**Uncharacterized N-acetyltransferase YitI (yitI), Bacillus subtilis**

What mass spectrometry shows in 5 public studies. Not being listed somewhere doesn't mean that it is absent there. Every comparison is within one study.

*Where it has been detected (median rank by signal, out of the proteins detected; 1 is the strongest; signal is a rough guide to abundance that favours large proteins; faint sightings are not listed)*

pellicle biofilm — #1200 of 2500 (1 study)
cultured cells — #1100 of 1700 (4 studies, 560 to 1100)

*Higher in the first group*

Bacillus subtilis PY79 cells with stop codons in rsbRA and rsbS and deletion of other stressosome components; 3% ethanol (60 min) vs untreated, in rsbRA/rsbS stop-codon strain: 1.7x (n=3)
pellicle biofilm of Bacillus subtilis NCIB 3610; 20 h vs 8 h of biofilm growth: 1.8x (n=3)
pellicle biofilm of Bacillus subtilis NCIB 3610; 32 h vs 8 h of biofilm growth: 1.8x (n=3)

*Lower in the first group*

Bacillus subtilis cultures grown in LB medium at 37 °C; 60 min at 54 °C vs before heat shock, wild type: 3.4x (n=3)
Bacillus subtilis cultures grown in LB medium at 37 °C; ymcA deletion vs wild type, before heat shock: 3.9x (n=3)